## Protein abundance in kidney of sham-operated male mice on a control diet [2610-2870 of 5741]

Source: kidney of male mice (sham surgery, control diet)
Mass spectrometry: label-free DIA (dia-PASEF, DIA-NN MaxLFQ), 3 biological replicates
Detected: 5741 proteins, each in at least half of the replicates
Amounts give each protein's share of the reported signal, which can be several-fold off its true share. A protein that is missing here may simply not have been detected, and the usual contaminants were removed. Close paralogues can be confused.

2610. Rhob, Rho-related GTP-binding protein RhoB [P62746]	51 ppm
2611. Supt5h, Transcription elongation factor SPT5 [O55201]	51 ppm
2612. Pawr, PRKC apoptosis WT1 regulator protein [Q925B0]	51 ppm
2613. Pakap, PALM2-AKAP2 fusion protein [O54931]	51 ppm
2614. Arg2, Arginase-2, mitochondrial [O08691]	51 ppm
2615. Ubr4, E3 ubiquitin-protein ligase UBR4 [A2AN08]	50 ppm
2616. Pdlim7, PDZ and LIM domain protein 7 [Q3TJD7]	50 ppm
2617. Drg1, Developmentally-regulated GTP-binding protein 1 [P32233]	50 ppm
2618. Slit2, Slit homolog 2 protein [Q9R1B9]	50 ppm
2619. Far1, Fatty acyl-CoA reductase 1 [Q922J9]	50 ppm
2620. Hspa4l, Heat shock 70 kDa protein 4L [P48722]	50 ppm
2621. Eif3k, Eukaryotic translation initiation factor 3 subunit K [Q9DBZ5]	50 ppm
2622. Pgp, Glycerol-3-phosphate phosphatase [Q8CHP8]	50 ppm
2623. Ciapin1, Anamorsin [Q8WTY4]	50 ppm
2624. Adprs, ADP-ribosylhydrolase ARH3 [Q8CG72]	50 ppm
2625. Mpi, Mannose-6-phosphate isomerase [Q924M7]	50 ppm
2626. Ppme1, Protein phosphatase methylesterase 1 [Q8BVQ5]	50 ppm
2627. Dis3l2, DIS3-like exonuclease 2 [Q8CI75]	50 ppm
2628. Cisd2, CDGSH iron-sulfur domain-containing protein 2 [Q9CQB5]	50 ppm
2629. Sema4b, Semaphorin-4B [Q62179]	50 ppm
2630. Baz1b, Tyrosine-protein kinase BAZ1B [Q9Z277]	50 ppm
2631. Gstm4, Glutathione S-transferase Mu 4 [Q8R5I6]	50 ppm
2632. Sec16a, Protein transport protein Sec16A [E9QAT4]	50 ppm
2633. Gnpda2, Glucosamine-6-phosphate deaminase 2 [Q9CRC9]	50 ppm
2634. Csk, Tyrosine-protein kinase CSK [P41241]	50 ppm
2635. Pxdn, Peroxidasin homolog [Q3UQ28]	50 ppm
2636. Gys1, Glycogen [starch] synthase, muscle [Q9Z1E4]	50 ppm
2637. Faf1, FAS-associated factor 1 [P54731]	50 ppm
2638. Ablim1, Actin-binding LIM protein 1 [Q8K4G5]	50 ppm
2639. Uaca, Uveal autoantigen with coiled-coil domains and ankyrin repeats [Q8CGB3]	50 ppm
2640. Sirt4, NAD-dependent protein lipoamidase sirtuin-4, mitochondrial [Q8R216]	49 ppm
2641. Ykt6, Synaptobrevin homolog YKT6 [Q9CQW1]	49 ppm
2642. Cdhr2, Cadherin-related family member 2 [E9Q7P9]	49 ppm
2643. Idi1, Isopentenyl-diphosphate Delta-isomerase 1 [P58044]	49 ppm
2644. Usp14, Ubiquitin carboxyl-terminal hydrolase 14 [Q9JMA1]	49 ppm
2645. Plxnb1, Plexin-B1 [Q8CJH3]	49 ppm
2646. Dync1li2, Cytoplasmic dynein 1 light intermediate chain 2 [Q6PDL0]	49 ppm
2647. Nup93, Nuclear pore complex protein Nup93 [Q8BJ71]	49 ppm
2648. Bckdk, Branched-chain alpha-ketoacid dehydrogenase kinase [O55028]	49 ppm
2649. Mrpl10, Large ribosomal subunit protein uL10m [Q3TBW2]	49 ppm
2650. Myo1b, Unconventional myosin-Ib [P46735]	49 ppm
2651. Srpra, Signal recognition particle receptor subunit alpha [Q9DBG7]	49 ppm
2652. Pus1, Pseudouridylate synthase 1 homolog [Q9WU56]	49 ppm
2653. Specc1, Cytospin-B [Q5SXY1]	49 ppm
2654. Ap3s1, AP-3 complex subunit sigma-1 [Q9DCR2]	49 ppm
2655. Slc13a2, Solute carrier family 13 member 2 [Q9ES88]	49 ppm
2656. Dut, Deoxyuridine 5'-triphosphate nucleotidohydrolase [Q9CQ43]	49 ppm
2657. Diaph1, Protein diaphanous homolog 1 [O08808]	49 ppm
2658. Cyp20a1, Cytochrome P450 20A1 [Q8BKE6]	49 ppm
2659. Tor1aip2, Torsin-1A-interacting protein 2 [Q8BYU6]	49 ppm
2660. Txnl4a, Thioredoxin-like protein 4A [P83877]	49 ppm
2661. Mtrex, Exosome RNA helicase MTR4 [Q9CZU3]	49 ppm
2662. Cdh2, Cadherin-2 [P15116]	49 ppm
2663. Ces1e, Carboxylesterase 1E [Q64176]	49 ppm
2664. Dmac2l, ATP synthase subunit s, mitochondrial [Q9CRA7]	49 ppm
2665. Pdcd4, Programmed cell death protein 4 [Q61823]	49 ppm
2666. Snrpa, U1 small nuclear ribonucleoprotein A [Q62189]	49 ppm
2667. Rab5b, Ras-related protein Rab-5B [P61021]	49 ppm
2668. Aldh16a1, Aldehyde dehydrogenase family 16 member A1 [Q571I9]	49 ppm
2669. Exoc5, Exocyst complex component 5 [Q3TPX4]	49 ppm
2670. Mtmr1, Phosphatidylinositol-3-phosphate phosphatase MTMR1 [Q9Z2C4]	48 ppm
2671. Trip12, E3 ubiquitin-protein ligase TRIP12 [G5E870]	48 ppm
2672. Stam2, Signal transducing adapter molecule 2 [O88811]	48 ppm
2673. Slc22a13, Solute carrier family 22 member 13 [Q6A4L0]	48 ppm
2674. Dnajc7, DnaJ homolog subfamily C member 7 [Q9QYI3]	48 ppm
2675. Tbcel, Tubulin-specific chaperone cofactor E-like protein [Q8C5W3]	48 ppm
2676. Znf771, Zinc finger protein 771 [Q8BJ90]	48 ppm
2677. Timmdc1, Complex I assembly factor TIMMDC1, mitochondrial [Q8BUY5]	48 ppm
2678. Psma2, Proteasome subunit alpha type-2 [P49722]	48 ppm
2679. Prom2, Prominin-2 [Q3UUY6]	48 ppm
2680. Tiprl, TIP41-like protein [Q8BH58]	48 ppm
2681. Babam2, BRISC and BRCA1-A complex member 2 [Q8K3W0]	48 ppm
2682. Cfl2, Cofilin-2 [P45591]	48 ppm
2683. Tes, Testin [P47226]	48 ppm
2684. Psme4, Proteasome activator complex subunit 4 [Q5SSW2]	48 ppm
2685. Fbxo22, F-box only protein 22 [Q78JE5]	48 ppm
2686. Prxl2b, Prostamide/prostaglandin F synthase [Q9DB60]	48 ppm
2687. Lrrk2, Leucine-rich repeat serine/threonine-protein kinase 2 [Q5S006]	48 ppm
2688. Map2k2, Dual specificity mitogen-activated protein kinase kinase 2 [Q63932]	48 ppm
2689. Marchf5, E3 ubiquitin-protein ligase MARCHF5 [Q3KNM2]	48 ppm
2690. Smc3, Structural maintenance of chromosomes protein 3 [Q9CW03]	48 ppm
2691. Chid1, Chitinase domain-containing protein 1 [Q922Q9]	48 ppm
2692. Slc22a7, Solute carrier family 22 member 7 [Q91WU2]	48 ppm
2693. Arfip2, Arfaptin-2 [Q8K221]	48 ppm
2694. Tbc1d13, TBC1 domain family member 13 [Q8R3D1]	48 ppm
2695. Ap3m1, AP-3 complex subunit mu-1 [Q9JKC8]	48 ppm
2696. Tex264, Testis-expressed protein 264 homolog [E9Q137]	48 ppm
2697. Pam16, Mitochondrial import inner membrane translocase subunit TIM16 [Q9CQV1]	48 ppm
2698. Tbcd, Tubulin-specific chaperone D [Q8BYA0]	48 ppm
2699. Aldh18a1, Delta-1-pyrroline-5-carboxylate synthase [Q9Z110]	48 ppm
2700. Clu, Clusterin [Q06890]	48 ppm
2701. Atp6v1c2, V-type proton ATPase subunit C 2 [Q99L60]	48 ppm
2702. Wasf2, Actin-binding protein WASF2 [Q8BH43]	48 ppm
2703. Map3k20, Mitogen-activated protein kinase kinase kinase 20 [Q9ESL4]	48 ppm
2704. Fabp5, Fatty acid-binding protein 5 [Q05816]	48 ppm
2705. Trappc4, Trafficking protein particle complex subunit 4 [Q9ES56]	48 ppm
2706. Tmed9, Transmembrane emp24 domain-containing protein 9 [Q99KF1]	48 ppm
2707. Pdk1, [Pyruvate dehydrogenase (acetyl-transferring)] kinase isozyme 1, mitochondrial [Q8BFP9]	48 ppm
2708. Dpyd, Dihydropyrimidine dehydrogenase [NADP(+)] [Q8CHR6]	48 ppm
2709. Dsp, Desmoplakin [E9Q557]	47 ppm
2710. Cox16, Cytochrome c oxidase assembly protein COX16 homolog, mitochondrial [Q9CR63]	47 ppm
2711. Ftcd, Formimidoyltransferase-cyclodeaminase [Q91XD4]	47 ppm
2712. Cfdp1, Craniofacial development protein 1 [O88271]	47 ppm
2713. Tbl2, Transducin beta-like protein 2 [Q9R099]	47 ppm
2714. Ngef, Ephexin-1 [Q8CHT1]	47 ppm
2715. Cygb, Cytoglobin [Q9CX80]	47 ppm
2716. Unc119b, Protein unc-119 homolog B [Q8C4B4]	47 ppm
2717. Mapk9, Mitogen-activated protein kinase 9 [Q9WTU6]	47 ppm
2718. Pkp2, Plakophilin-2 [Q9CQ73]	47 ppm
2719. Lamtor2, Ragulator complex protein LAMTOR2 [Q9JHS3]	47 ppm
2720. Rusf1, RUS family member 1 [Q91W34]	47 ppm
2721. Adissp, Adipose-secreted signaling protein [Q9D1K7]	47 ppm
2722. Lama4, Laminin subunit alpha-4 [P97927]	47 ppm
2723. Ctdspl, CTD small phosphatase-like protein [P58465]	47 ppm
2724. Entpd4, Ectonucleoside triphosphate diphosphohydrolase 4 [Q9DBT4]	47 ppm
2725. Shpk, Sedoheptulokinase [Q9D5J6]	47 ppm
2726. Vldlr, Very low-density lipoprotein receptor [P98156]	47 ppm
2727. Ptgs1, Prostaglandin G/H synthase 1 [P22437]	47 ppm
2728. Srp14, Signal recognition particle 14 kDa protein [P16254]	47 ppm
2729. Tmem104, Transmembrane protein 104 [Q3TB48]	47 ppm
2730. Wdr91, WD repeat-containing protein 91 [Q7TMQ7]	47 ppm
2731. Gadd45gip1, Large ribosomal subunit protein mL64 [Q9CR59]	47 ppm
2732. Pkn2, Serine/threonine-protein kinase N2 [Q8BWW9]	47 ppm
2733. Uchl5, Ubiquitin carboxyl-terminal hydrolase isozyme L5 [Q9WUP7]	47 ppm
2734. Agfg1, Arf-GAP domain and FG repeat-containing protein 1 [Q8K2K6]	47 ppm
2735. Ogfod3, 2-oxoglutarate and iron-dependent oxygenase domain-containing protein 3 [Q9D136]	47 ppm
2736. Lmf2, Lipase maturation factor 2 [Q8C3X8]	47 ppm
2737. C8b, Complement component C8 beta chain [Q8BH35]	47 ppm
2738. Ptpn13, Tyrosine-protein phosphatase non-receptor type 13 [Q64512]	47 ppm
2739. Larp4b, La-related protein 4B [Q6A0A2]	47 ppm
2740. Kif21a, Kinesin-like protein KIF21A [Q9QXL2]	46 ppm
2741. Cpn2, Carboxypeptidase N subunit 2 [Q9DBB9]	46 ppm
2742. Trio, Triple functional domain protein [Q0KL02]	46 ppm
2743. Snf8, Vacuolar-sorting protein SNF8 [Q9CZ28]	46 ppm
2744. Ap1m2, AP-1 complex subunit mu-2 [Q9WVP1]	46 ppm
2745. TCAIM, T-cell activation inhibitor, mitochondrial [Q66JZ4]	46 ppm
2746. Eri3, ERI1 exoribonuclease 3 [Q8C460]	46 ppm
2747. Aebp1, Adipocyte enhancer-binding protein 1 [Q640N1]	46 ppm
2748. Dock1, Dedicator of cytokinesis protein 1 [Q8BUR4]	46 ppm
2749. Ap3d1, AP-3 complex subunit delta-1 [O54774]	46 ppm
2750. Snx17, Sorting nexin-17 [Q8BVL3]	46 ppm
2751. Mto1, 5-taurinomethyluridine-[tRNA] synthase subunit MTO1, mitochondrial [Q923Z3]	46 ppm
2752. Vps36, Vacuolar protein-sorting-associated protein 36 [Q91XD6]	46 ppm
2753. Xpo7, Exportin-7 [Q9EPK7]	46 ppm
2754. Tinagl1, Tubulointerstitial nephritis antigen-like [Q99JR5]	46 ppm
2755. Serinc3, Serine incorporator 3 [Q9QZI9]	46 ppm
2756. C8g, Complement component C8 gamma chain [Q8VCG4]	46 ppm
2757. Stx17, Syntaxin-17 [Q9D0I4]	46 ppm
2758. Ilkap, Integrin-linked kinase-associated serine/threonine phosphatase 2C [Q8R0F6]	46 ppm
2759. Psmb2, Proteasome subunit beta type-2 [Q9R1P3]	46 ppm
2760. Mrps34, Small ribosomal subunit protein mS34 [Q9JIK9]	46 ppm
2761. Dock7, Dedicator of cytokinesis protein 7 [Q8R1A4]	46 ppm
2762. Nup85, Nuclear pore complex protein Nup85 [Q8R480]	46 ppm
2763. Calml4, Calmodulin-like protein 4 [Q91WQ9]	46 ppm
2764. Slc10a2, Ileal sodium/bile acid cotransporter [P70172]	46 ppm
2765. Pds5b, Sister chromatid cohesion protein PDS5 homolog B [Q4VA53]	46 ppm
2766. P33monox, Putative monooxygenase p33MONOX [Q9DBN4]	46 ppm
2767. Cactin, Splicing factor Cactin [Q9CS00]	46 ppm
2768. Dhrs7b, Dehydrogenase/reductase SDR family member 7B [Q99J47]	46 ppm
2769. L1cam, Neural cell adhesion molecule L1 [P11627]	46 ppm
2770. Sec63, Translocation protein SEC63 homolog [Q8VHE0]	46 ppm
2771. Cox7a2l, Cytochrome c oxidase subunit 7A2-like, mitochondrial [Q61387]	46 ppm
2772. Sap18, Histone deacetylase complex subunit SAP18 [O55128]	46 ppm
2773. Rbp4, Retinol-binding protein 4 [Q00724]	46 ppm
2774. Chmp7, Charged multivesicular body protein 7 [Q8R1T1]	45 ppm
2775. Efl1, Elongation factor-like GTPase 1 [Q8C0D5]	45 ppm
2776. Vbp1, Prefoldin subunit 3 [P61759]	45 ppm
2777. Mrpl51, Large ribosomal subunit protein mL51 [Q9CPY1]	45 ppm
2778. Nucb2, Nucleobindin-2 [P81117]	45 ppm
2779. Azgp1, Zinc-alpha-2-glycoprotein [Q64726]	45 ppm
2780. Wdr5, WD repeat-containing protein 5 [P61965]	45 ppm
2781. Stx18, Syntaxin-18 [Q8VDS8]	45 ppm
2782. Ptp4a2, Protein tyrosine phosphatase type IVA 2 [O70274]	45 ppm
2783. Acmsd, 2-amino-3-carboxymuconate-6-semialdehyde decarboxylase [Q8R519]	45 ppm
2784. Cul4a, Cullin-4A [Q3TCH7]	45 ppm
2785. Cog7, Conserved oligomeric Golgi complex subunit 7 [Q3UM29]	45 ppm
2786. Hars2, Histidine--tRNA ligase, mitochondrial [Q99KK9]	45 ppm
2787. Taok3, Serine/threonine-protein kinase TAO3 [Q8BYC6]	45 ppm
2788. Pafah1b3, Platelet-activating factor acetylhydrolase IB subunit alpha1 [Q61205]	45 ppm
2789. Nup210, Nuclear pore membrane glycoprotein 210 [Q9QY81]	45 ppm
2790. Usp2, Ubiquitin carboxyl-terminal hydrolase 2 [O88623]	45 ppm
2791. Wdr26, WD repeat-containing protein 26 [Q8C6G8]	45 ppm
2792. Osgep, tRNA N6-adenosine threonylcarbamoyltransferase [Q8BWU5]	45 ppm
2793. Vps4b, Vacuolar protein sorting-associated protein 4B [P46467]	45 ppm
2794. Sema4d, Semaphorin-4D [O09126]	45 ppm
2795. Lman2l, VIP36-like protein [P59481]	45 ppm
2796. Slmap, Sarcolemmal membrane-associated protein [Q3URD3]	45 ppm
2797. Glb1l, Beta-galactosidase-1-like protein [Q8VC60]	45 ppm
2798. Gga2, ADP-ribosylation factor-binding protein GGA2 [Q6P5E6]	45 ppm
2799. Timm21, Mitochondrial import inner membrane translocase subunit Tim21 [Q8CCM6]	45 ppm
2800. Ighg1, Ig gamma-1 chain C region secreted form [P01868]	45 ppm
2801. Atl2, Atlastin-2 [Q6PA06]	45 ppm
2802. Sumo1, Small ubiquitin-related modifier 1 [P63166]	45 ppm
2803. Cspg4, Chondroitin sulfate proteoglycan 4 [Q8VHY0]	44 ppm
2804. Tspo, Translocator protein [P50637]	44 ppm
2805. RtcA, RNA 3'-terminal phosphate cyclase [Q9D7H3]	44 ppm
2806. Cers6, Ceramide synthase 6 [Q8C172]	44 ppm
2807. Pnkp, Bifunctional polynucleotide phosphatase/kinase [Q9JLV6]	44 ppm
2808. Serpinf1, Pigment epithelium-derived factor [P97298]	44 ppm
2809. Rogdi, Protein rogdi homolog [Q3TDK6]	44 ppm
2810. Tgfbi, Transforming growth factor-beta-induced protein ig-h3 [P82198]	44 ppm
2811. Tbc1d1, TBC1 domain family member 1 [Q60949]	44 ppm
2812. Creld1, Protein disulfide isomerase Creld1 [Q91XD7]	44 ppm
2813. Rfk, Riboflavin kinase [Q8CFV9]	44 ppm
2814. Vps51, Vacuolar protein sorting-associated protein 51 homolog [Q3UVL4]	44 ppm
2815. Wdr7, WD repeat-containing protein 7 [Q920I9]	44 ppm
2816. Hook2, Protein Hook homolog 2 [Q7TMK6]	44 ppm
2817. Sec24a, Protein transport protein Sec24A [Q3U2P1]	44 ppm
2818. Plekhf1, Pleckstrin homology domain-containing family F member 1 [Q3TB82]	44 ppm
2819. Ccdc124, Coiled-coil domain-containing protein 124 [Q9D8X2]	44 ppm
2820. Trip10, Cdc42-interacting protein 4 [Q8CJ53]	44 ppm
2821. Psmd9, 26S proteasome non-ATPase regulatory subunit 9 [Q9CR00]	44 ppm
2822. Map2k1, Dual specificity mitogen-activated protein kinase kinase 1 [P31938]	44 ppm
2823. Arhgef2, Rho guanine nucleotide exchange factor 2 [Q60875]	44 ppm
2824. Prpsap2, Phosphoribosyl pyrophosphate synthase-associated protein 2 [Q8R574]	44 ppm
2825. Ppp2r5a, Serine/threonine-protein phosphatase 2A 56 kDa regulatory subunit alpha isoform [Q6PD03]	44 ppm
2826. Mtmr2, Phosphatidylinositol-3,5-bisphosphate 3-phosphatase MTMR2 [Q9Z2D1]	44 ppm
2827. Ppp4r3a, Serine/threonine-protein phosphatase 4 regulatory subunit 3A [Q6P2K6]	44 ppm
2828. Ctps1, CTP synthase 1 [P70698]	44 ppm
2829. Dennd4b, DENN domain-containing protein 4B [Q3U1Y4]	44 ppm
2830. Mboat7, Membrane-bound acylglycerophosphatidylinositol O-acyltransferase MBOAT7 [Q8CHK3]	44 ppm
2831. Mrps18a, Large ribosomal subunit protein mL66 [Q99N85]	44 ppm
2832. Lpl, Lipoprotein lipase [P11152]	44 ppm
2833. Sart3, Spliceosome associated factor 3, U4/U6 recycling protein [Q9JLI8]	44 ppm
2834. Rcc2, Protein RCC2 [Q8BK67]	44 ppm
2835. Palm3, Paralemmin-3 [A2TJV2]	44 ppm
2836. Spta1, Spectrin alpha chain, erythrocytic 1 [P08032]	44 ppm
2837. Xrcc6, X-ray repair cross-complementing protein 6 [P23475]	44 ppm
2838. Uba2, SUMO-activating enzyme subunit 2 [Q9Z1F9]	44 ppm
2839. Enah, Protein enabled homolog [Q03173]	43 ppm
2840. Mrps21, Small ribosomal subunit protein bS21m [P58059]	43 ppm
2841. Fbp2, Fructose-1,6-bisphosphatase isozyme 2 [P70695]	43 ppm
2842. Adck5, Uncharacterized aarF domain-containing protein kinase 5 [Q80V03]	43 ppm
2843. Aamdc, Mth938 domain-containing protein [Q8R0P4]	43 ppm
2844. Plcb1, 1-phosphatidylinositol 4,5-bisphosphate phosphodiesterase beta-1 [Q9Z1B3]	43 ppm
2845. Galnt3, Polypeptide N-acetylgalactosaminyltransferase 3 [P70419]	43 ppm
2846. Mia2, Melanoma inhibitory activity protein 2 [Q91ZV0]	43 ppm
2847. Htatsf1, 17S U2 SnRNP complex component HTATSF1 [Q8BGC0]	43 ppm
2848. Eif4g3, Eukaryotic translation initiation factor 4 gamma 3 [Q80XI3]	43 ppm
2849. Ubl3, Ubiquitin-like protein 3 [Q9Z2M6]	43 ppm
2850. Ubqln4, Ubiquilin-4 [Q99NB8]	43 ppm
2851. Ptprg, Receptor-type tyrosine-protein phosphatase gamma [Q05909]	43 ppm
2852. Ank1, Ankyrin-1 [Q02357]	43 ppm
2853. Ppm1g, Protein phosphatase 1G [Q61074]	43 ppm
2854. Edf1, Endothelial differentiation-related factor 1 [Q9JMG1]	43 ppm
2855. Nus1, Dehydrodolichyl diphosphate synthase complex subunit Nus1 [Q99LJ8]	43 ppm
2856. Cadm1, Cell adhesion molecule 1 [Q8R5M8]	43 ppm
2857. Mtpn, Myotrophin [P62774]	43 ppm
2858. Sptb, Spectrin beta chain, erythrocytic [P15508]	43 ppm
2859. Sat2, Thialysine N-epsilon-acetyltransferase [Q6P8J2]	43 ppm
2860. Mark2, Serine/threonine-protein kinase MARK2 [Q05512]	43 ppm
2861. Mrpl53, Large ribosomal subunit protein mL53 [Q9D1H8]	43 ppm
2862. Upp1, Uridine phosphorylase 1 [P52624]	43 ppm
2863. Dtd1, D-aminoacyl-tRNA deacylase 1 [Q9DD18]	43 ppm
2864. Ergic3, Endoplasmic reticulum-Golgi intermediate compartment protein 3 [Q9CQE7]	43 ppm
2865. Slc44a4, Choline transporter-like protein 4 [Q91VA1]	43 ppm
2866. Arid1b, AT-rich interactive domain-containing protein 1B [E9Q4N7]	43 ppm
2867. Trappc1, Trafficking protein particle complex subunit 1 [Q5NCF2]	43 ppm
2868. Flii, Protein flightless-1 homolog [Q9JJ28]	43 ppm
2869. Exoc1, Exocyst complex component 1 [Q8R3S6]	43 ppm
2870. Gatd1, Glutamine amidotransferase-like class 1 domain-containing protein 1 [Q8BFQ8]	43 ppm